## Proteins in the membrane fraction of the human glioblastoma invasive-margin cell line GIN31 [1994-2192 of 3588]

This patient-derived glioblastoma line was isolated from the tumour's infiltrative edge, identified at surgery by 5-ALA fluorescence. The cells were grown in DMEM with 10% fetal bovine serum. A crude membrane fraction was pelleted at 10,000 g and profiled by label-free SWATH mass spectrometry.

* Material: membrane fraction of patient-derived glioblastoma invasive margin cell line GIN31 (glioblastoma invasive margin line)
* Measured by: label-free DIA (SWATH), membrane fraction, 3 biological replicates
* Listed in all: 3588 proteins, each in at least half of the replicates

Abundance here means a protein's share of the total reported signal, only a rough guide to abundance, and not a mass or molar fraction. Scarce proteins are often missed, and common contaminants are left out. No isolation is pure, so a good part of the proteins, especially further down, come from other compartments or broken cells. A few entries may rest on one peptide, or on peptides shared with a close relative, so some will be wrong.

1994. MRPS28, Small ribosomal subunit protein bS1m [Q9Y2Q9]  66 ppm
1995. IDH1, Isocitrate dehydrogenase [NADP] cytoplasmic [O75874]  65 ppm
1996. EXOC3, Exocyst complex component 3 [O60645]  65 ppm
1997. NPLOC4, Nuclear protein localization protein 4 homolog [Q8TAT6]  65 ppm
1998. PRKAG1, 5'-AMP-activated protein kinase subunit gamma-1 [P54619]  65 ppm
1999. SPPL2A, Signal peptide peptidase-like 2A [Q8TCT8]  65 ppm
2000. MACROD1, ADP-ribose glycohydrolase MACROD1 [Q9BQ69]  65 ppm
2001. PSME1, Proteasome activator complex subunit 1 [Q06323]  65 ppm
2002. CLPX, ATP-dependent clpX-like chaperone, mitochondrial [O76031]  65 ppm
2003. GSS, Glutathione synthetase [P48637]  65 ppm
2004. EPB41, Protein 4.1 [P11171]  65 ppm
2005. SLC25A15, Mitochondrial ornithine transporter 1 [Q9Y619]  65 ppm
2006. PLXNA1, Plexin-A1 [Q9UIW2]  65 ppm
2007. PPP1R12A, Protein phosphatase 1 regulatory subunit 12A [O14974]  65 ppm
2008. CLPB, Mitochondrial disaggregase [Q9H078]  65 ppm
2009. PPOX, Protoporphyrinogen oxidase [P50336]  65 ppm
2010. NUP205, Nuclear pore complex protein Nup205 [Q92621]  65 ppm
2011. CLTA, Clathrin light chain A [P09496]  65 ppm
2012. CAPN5, Calpain-5 [O15484]  65 ppm
2013. AFDN, Afadin [P55196]  65 ppm
2014. MYO9B, Unconventional myosin-IXb [Q13459]  64 ppm
2015. GJA1, Gap junction alpha-1 protein [P17302]  64 ppm
2016. NAE1, NEDD8-activating enzyme E1 regulatory subunit [Q13564]  64 ppm
2017. SKP1, S-phase kinase-associated protein 1 [P63208]  64 ppm
2018. NDUFA7, NADH dehydrogenase [ubiquinone] 1 alpha subcomplex subunit 7 [O95182]  64 ppm
2019. TPRG1L, Tumor protein p63-regulated gene 1-like protein [Q5T0D9]  64 ppm
2020. PRKAA1, 5'-AMP-activated protein kinase catalytic subunit alpha-1 [Q13131]  64 ppm
2021. CYP20A1, Cytochrome P450 20A1 [Q6UW02]  64 ppm
2022. LEMD2, LEM domain-containing protein 2 [Q8NC56]  64 ppm
2023. KIF2A, Kinesin-like protein KIF2A [O00139]  64 ppm
2024. ATXN2, Ataxin-2 [Q99700]  64 ppm
2025. MOB1B/MOB1A, MOB kinase activator 1B [Q7L9L4]  64 ppm
2026. GLRX3, Glutaredoxin-3 [O76003]  64 ppm
2027. ROR1, Inactive tyrosine-protein kinase transmembrane receptor ROR1 [Q01973]  64 ppm
2028. FAM114A1, Protein NOXP20 [Q8IWE2]  64 ppm
2029. STS, Steryl-sulfatase [P08842]  64 ppm
2030. GABARAPL2, Gamma-aminobutyric acid receptor-associated protein-like 2 [P60520]  63 ppm
2031. QSOX2, Sulfhydryl oxidase 2 [Q6ZRP7]  63 ppm
2032. HOMER3, Homer protein homolog 3 [Q9NSC5]  63 ppm
2033. DCAKD, Dephospho-CoA kinase domain-containing protein [Q8WVC6]  63 ppm
2034. API5, Apoptosis inhibitor 5 [Q9BZZ5]  63 ppm
2035. GRHPR, Glyoxylate reductase/hydroxypyruvate reductase [Q9UBQ7]  63 ppm
2036. PSMG1, Proteasome assembly chaperone 1 [O95456]  63 ppm
2037. SLC12A2, Solute carrier family 12 member 2 [P55011]  63 ppm
2038. CYBC1, Cytochrome b-245 chaperone 1 [Q9BQA9]  63 ppm
2039. KRTCAP2, Dolichyl-diphosphooligosaccharide--protein glycosyltransferase subunit KCP2 [Q8N6L1]  63 ppm
2040. ACP1, Low molecular weight phosphotyrosine protein phosphatase [P24666]  63 ppm
2041. UBAC2, Ubiquitin-associated domain-containing protein 2 [Q8NBM4]  63 ppm
2042. MRPL9, Large ribosomal subunit protein bL9m [Q9BYD2]  63 ppm
2043. CLGN, Calmegin [O14967]  63 ppm
2044. MMGT1, ER membrane protein complex subunit 5 [Q8N4V1]  63 ppm
2045. RHOT1, Mitochondrial Rho GTPase 1 [Q8IXI2]  63 ppm
2046. MRPL12, Large ribosomal subunit protein bL12m [P52815]  63 ppm
2047. PPP2R2A, Serine/threonine-protein phosphatase 2A 55 kDa regulatory subunit B alpha isoform [P63151]  62 ppm
2048. TMEM87A, Transmembrane protein 87A [Q8NBN3]  62 ppm
2049. GOLPH3, Golgi phosphoprotein 3 [Q9H4A6]  62 ppm
2050. PABPN1/BCL2L2, Polyadenylate-binding protein 2 [Q86U42]  62 ppm
2051. CHP1, Calcineurin B homologous protein 1 [Q99653]  62 ppm
2052. ARFGAP1, ADP-ribosylation factor GTPase-activating protein 1 [Q8N6T3]  62 ppm
2053. CROT, Peroxisomal carnitine O-octanoyltransferase [Q9UKG9]  62 ppm
2054. MARS1, Methionine--tRNA ligase, cytoplasmic [P56192]  62 ppm
2055. HUWE1, E3 ubiquitin-protein ligase HUWE1 [Q7Z6Z7]  62 ppm
2056. MRPL14, Large ribosomal subunit protein uL14m [Q6P1L8]  62 ppm
2057. PSMD7, 26S proteasome non-ATPase regulatory subunit 7 [P51665]  62 ppm
2058. NLGN4X/NLGN4Y, Neuroligin-4, X-linked [Q8N0W4]  62 ppm
2059. MAP1A, Microtubule-associated protein 1A [P78559]  62 ppm
2060. MPRIP, Myosin phosphatase Rho-interacting protein [Q6WCQ1]  62 ppm
2061. SLC25A40, Mitochondrial glutathione transporter SLC25A40 [Q8TBP6]  62 ppm
2062. NDUFB9, NADH dehydrogenase [ubiquinone] 1 beta subcomplex subunit 9 [Q9Y6M9]  62 ppm
2063. HCFC1, Host cell factor 1 [P51610]  62 ppm
2064. PSME3, Proteasome activator complex subunit 3 [P61289]  62 ppm
2065. POLR2B, DNA-directed RNA polymerase II subunit RPB2 [P30876]  62 ppm
2066. PSMD14, 26S proteasome non-ATPase regulatory subunit 14 [O00487]  61 ppm
2067. APOL2, Apolipoprotein L2 [Q9BQE5]  61 ppm
2068. HEBP2, Heme-binding protein 2 [Q9Y5Z4]  61 ppm
2069. SLC4A2, Anion exchange protein 2 [P04920]  61 ppm
2070. TMEM63B, Mechanosensitive cation channel TMEM63B [Q5T3F8]  61 ppm
2071. TSPAN6, Tetraspanin-6 [O43657]  61 ppm
2072. NECAP2, Adaptin ear-binding coat-associated protein 2 [Q9NVZ3]  61 ppm
2073. CTDSP1, Carboxy-terminal domain RNA polymerase II polypeptide A small phosphatase 1 [Q9GZU7]  61 ppm
2074. COX5A, Cytochrome c oxidase subunit 5A, mitochondrial [P20674]  61 ppm
2075. COL18A1, Collagen alpha-1(XVIII) chain [P39060]  61 ppm
2076. PSMD5, 26S proteasome non-ATPase regulatory subunit 5 [Q16401]  61 ppm
2077. CSRP2, Cysteine and glycine-rich protein 2 [Q16527]  61 ppm
2078. GPS1, COP9 signalosome complex subunit 1 [Q13098]  61 ppm
2079. PAK4, Serine/threonine-protein kinase PAK 4 [O96013]  61 ppm
2080. FUCA1, Tissue alpha-L-fucosidase [P04066]  61 ppm
2081. DNMT1, DNA (cytosine-5)-methyltransferase 1 [P26358]  61 ppm
2082. MRPL54, Large ribosomal subunit protein mL54 [Q6P161]  61 ppm
2083. EOGT, EGF domain-specific O-linked N-acetylglucosamine transferase [Q5NDL2]  61 ppm
2084. VMP1, Vacuole membrane protein 1 [Q96GC9]  61 ppm
2085. LYRM4, LYR motif-containing protein 4 [Q9HD34]  60 ppm
2086. SYNJ2BP, Synaptojanin-2-binding protein [P57105]  60 ppm
2087. MFN2, Mitofusin-2 [O95140]  60 ppm
2088. LCLAT1, Lysocardiolipin acyltransferase 1 [Q6UWP7]  60 ppm
2089. TMX4, Thioredoxin-related transmembrane protein 4 [Q9H1E5]  60 ppm
2090. NUFIP2, FMR1-interacting protein NUFIP2 [Q7Z417]  60 ppm
2091. FLII, Protein flightless-1 homolog [Q13045]  60 ppm
2092. TPM2, Tropomyosin beta chain [P07951]  60 ppm
2093. SRPK2, SRSF protein kinase 2 [P78362]  60 ppm
2094. LIG3, DNA ligase 3 [P49916]  60 ppm
2095. NUBP2, Cytosolic Fe-S cluster assembly factor NUBP2 [Q9Y5Y2]  60 ppm
2096. WASF2, Actin-binding protein WASF2 [Q9Y6W5]  60 ppm
2097. SPTLC2, Serine palmitoyltransferase 2 [O15270]  60 ppm
2098. SLC25A12, Electrogenic aspartate/glutamate antiporter SLC25A12, mitochondrial [O75746]  60 ppm
2099. TMEM167B, Protein kish-B [Q9NRX6]  60 ppm
2100. PPT1, Palmitoyl-protein thioesterase 1 [P50897]  60 ppm
2101. GHITM, Growth hormone-inducible transmembrane protein [Q9H3K2]  60 ppm
2102. EPHB2, Ephrin type-B receptor 2 [P29323]  60 ppm
2103. ARVCF, Splicing regulator ARVCF [O00192]  60 ppm
2104. CSK, Tyrosine-protein kinase CSK [P41240]  60 ppm
2105. UBA3, NEDD8-activating enzyme E1 catalytic subunit [Q8TBC4]  60 ppm
2106. UGGT2, UDP-glucose:glycoprotein glucosyltransferase 2 [Q9NYU1]  60 ppm
2107. DHRSX, Polyprenol dehydrogenase [Q8N5I4]  60 ppm
2108. EEF1E1, Eukaryotic translation elongation factor 1 epsilon-1 [O43324]  60 ppm
2109. ITGB3, Integrin beta-3 [P05106]  60 ppm
2110. TIMMDC1, Complex I assembly factor TIMMDC1, mitochondrial [Q9NPL8]  60 ppm
2111. NEDD4, E3 ubiquitin-protein ligase NEDD4 [P46934]  59 ppm
2112. MRPL1, Large ribosomal subunit protein uL1m [Q9BYD6]  59 ppm
2113. TMEM59, Transmembrane protein 59 [Q9BXS4]  59 ppm
2114. ULBP2, UL16-binding protein 2 [Q9BZM5]  59 ppm
2115. MRPS27, Small ribosomal subunit protein mS27 [Q92552]  59 ppm
2116. CHMP1B, Charged multivesicular body protein 1b [Q7LBR1]  59 ppm
2117. LDLRAP1, Low density lipoprotein receptor adapter protein 1 [Q5SW96]  59 ppm
2118. GGCT, Gamma-glutamylcyclotransferase [O75223]  59 ppm
2119. PTCD3, Small ribosomal subunit protein mS39 [Q96EY7]  59 ppm
2120. ZDHHC13, Palmitoyltransferase ZDHHC13 [Q8IUH4]  59 ppm
2121. H2AZ2, Histone H2A.V [Q71UI9]  59 ppm
2122. FAM120C, Constitutive coactivator of PPAR-gamma-like protein 2 [Q9NX05]  58 ppm
2123. NDUFA5, NADH dehydrogenase [ubiquinone] 1 alpha subcomplex subunit 5 [Q16718]  58 ppm
2124. UBA2, SUMO-activating enzyme subunit 2 [Q9UBT2]  58 ppm
2125. ERMP1, Endoplasmic reticulum metallopeptidase 1 [Q7Z2K6]  58 ppm
2126. GRAMD1A, Protein Aster-A [Q96CP6]  58 ppm
2127. POGLUT1, Protein O-glucosyltransferase 1 [Q8NBL1]  58 ppm
2128. OXSR1, Serine/threonine-protein kinase OSR1 [O95747]  58 ppm
2129. MRRF, Ribosome-recycling factor, mitochondrial [Q96E11]  58 ppm
2130. SF3B3, Splicing factor 3B subunit 3 [Q15393]  58 ppm
2131. SERINC3, Serine incorporator 3 [Q13530]  58 ppm
2132. TRIQK, Triple QxxK/R motif-containing protein [Q629K1]  58 ppm
2133. SNRPD2, Small nuclear ribonucleoprotein Sm D2 [P62316]  58 ppm
2134. WDR45B, WD repeat domain phosphoinositide-interacting protein 3 [Q5MNZ6]  58 ppm
2135. MRPS24, Small ribosomal subunit protein uS3m [Q96EL2]  58 ppm
2136. RANBP2, E3 SUMO-protein ligase RanBP2 [P49792]  58 ppm
2137. SPRYD7, SPRY domain-containing protein 7 [Q5W111]  58 ppm
2138. LARS1, Leucine--tRNA ligase, cytoplasmic [Q9P2J5]  58 ppm
2139. ANTXR1, Anthrax toxin receptor 1 [Q9H6X2]  58 ppm
2140. PDE12, 2',5'-phosphodiesterase 12 [Q6L8Q7]  58 ppm
2141. KDELR1, ER lumen protein-retaining receptor 1 [P24390]  58 ppm
2142. XPO1, Exportin-1 [O14980]  58 ppm
2143. RMDN1, Regulator of microtubule dynamics protein 1 [Q96DB5]  58 ppm
2144. RCC2, Protein RCC2 [Q9P258]  58 ppm
2145. RAB4B, Ras-related protein Rab-4B [P61018]  58 ppm
2146. HS2ST1, Heparan sulfate 2-O-sulfotransferase 1 [Q7LGA3]  58 ppm
2147. CAD, Multifunctional protein CAD [P27708]  58 ppm
2148. NUDT21, Cleavage and polyadenylation specificity factor subunit 5 [O43809]  57 ppm
2149. OTUD6B, Deubiquitinase OTUD6B [Q8N6M0]  57 ppm
2150. ALG11, GDP-Man:Man(3)GlcNAc(2)-PP-Dol alpha-1,2-mannosyltransferase [Q2TAA5]  57 ppm
2151. CLCC1, Chloride channel CLIC-like protein 1 [Q96S66]  57 ppm
2152. HPCAL1, Hippocalcin-like protein 1 [P37235]  57 ppm
2153. RTCA, RNA 3'-terminal phosphate cyclase [O00442]  57 ppm
2154. CPA4, Carboxypeptidase A4 [Q9UI42]  57 ppm
2155. SERPINB7, Serpin B7 [O75635]  57 ppm
2156. DPM3, Dolichol-phosphate mannosyltransferase subunit 3 [Q9P2X0]  57 ppm
2157. TMEM63A, Mechanosensitive cation channel TMEM63A [O94886]  57 ppm
2158. TGFB2, Transforming growth factor beta-2 proprotein [P61812]  57 ppm
2159. DHX36, ATP-dependent DNA/RNA helicase DHX36 [Q9H2U1]  57 ppm
2160. MICAL1, [F-actin]-monooxygenase MICAL1 [Q8TDZ2]  57 ppm
2161. PCYT1A, Choline-phosphate cytidylyltransferase A [P49585]  57 ppm
2162. CDKAL1, Threonylcarbamoyladenosine tRNA methylthiotransferase [Q5VV42]  57 ppm
2163. SRP68, Signal recognition particle subunit SRP68 [Q9UHB9]  56 ppm
2164. PPP1CC, Serine/threonine-protein phosphatase PP1-gamma catalytic subunit [P36873]  56 ppm
2165. DPP3, Dipeptidyl peptidase 3 [Q9NY33]  56 ppm
2166. PEA15, Astrocytic phosphoprotein PEA-15 [Q15121]  56 ppm
2167. ISCU, Iron-sulfur cluster assembly enzyme ISCU [Q9H1K1]  56 ppm
2168. STEAP1, STEAP1 protein [Q9UHE8]  56 ppm
2169. MRPL58, Large ribosomal subunit protein mL62 [Q14197]  56 ppm
2170. SUN2, SUN domain-containing protein 2 [Q9UH99]  56 ppm
2171. RFC5, Replication factor C subunit 5 [P40937]  56 ppm
2172. DRG2, Developmentally-regulated GTP-binding protein 2 [P55039]  56 ppm
2173. FAM50A, Protein FAM50A [Q14320]  56 ppm
2174. FILIP1, Filamin-A-interacting protein 1 [Q7Z7B0]  56 ppm
2175. SRSF1, Serine/arginine-rich splicing factor 1 [Q07955]  56 ppm
2176. HNRNPUL1, Heterogeneous nuclear ribonucleoprotein U-like protein 1 [Q9BUJ2]  56 ppm
2177. DCBLD2, Discoidin, CUB and LCCL domain-containing protein 2 [Q96PD2]  56 ppm
2178. MRPL41, Large ribosomal subunit protein mL41 [Q8IXM3]  56 ppm
2179. PPIH, Peptidyl-prolyl cis-trans isomerase H [O43447]  55 ppm
2180. TNS1, Tensin-1 [Q9HBL0]  55 ppm
2181. NIT2, Omega-amidase NIT2 [Q9NQR4]  55 ppm
2182. SELENOH, Selenoprotein H [Q8IZQ5]  55 ppm
2183. NUMB, Protein numb homolog [P49757]  55 ppm
2184. SNX14, Sorting nexin-14 [Q9Y5W7]  55 ppm
2185. CCDC22, Coiled-coil domain-containing protein 22 [O60826]  55 ppm
2186. TPX2, Targeting protein for Xklp2 [Q9ULW0]  55 ppm
2187. SLC39A10, Zinc transporter ZIP10 [Q9ULF5]  55 ppm
2188. PXK, PX domain-containing protein kinase-like protein [Q7Z7A4]  55 ppm
2189. SNRPGP15/SNRPG, Putative small nuclear ribonucleoprotein G-like protein 15 [A8MWD9]  55 ppm
2190. CRK, Adapter molecule crk [P46108]  55 ppm
2191. MATR3, Matrin-3 [P43243]  55 ppm
2192. FRMD6, FERM domain-containing protein 6 [Q96NE9]  55 ppm